Saccharomyces cerevisiae ADD66, Proteasome assembly chaperone 2

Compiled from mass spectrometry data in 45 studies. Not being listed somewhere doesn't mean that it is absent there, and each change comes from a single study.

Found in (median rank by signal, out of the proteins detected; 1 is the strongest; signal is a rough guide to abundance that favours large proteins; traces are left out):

  cultured cells: no. 1800 of 3700 (43 studies, middle half 1500 to 2200)
  colonies: no. 1700 of 2500 (1 study)

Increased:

  wild-type Saccharomyces cerevisiae cells grown in SCD medium | tunicamycin (4 h) vs untreated | 1.8× (n=4)
  wild-type Saccharomyces cerevisiae cells grown in SCD medium | tunicamycin (4 h) vs untreated, in rpn4 deletion cells | 1.9× (n=4)
  Saccharomyces cerevisiae cells | Hsf1 depletion with Msn2/Msn4 deletion vs wild type, at 37 °C for 60 min | quantified only in Mutant pellet 37C (n=3)
  clarified lysate of Saccharomyces cerevisiae BY4742 cells from log-phase culture | desiccated and rehydrated soluble fraction vs total lysate | 1.5× (n=3)
  whole-cell homogenate of Saccharomyces cerevisiae (strain SSY122) cells grown in SCD medium | 8 mM DTT (2 h) vs untreated | 2.6× (n=3)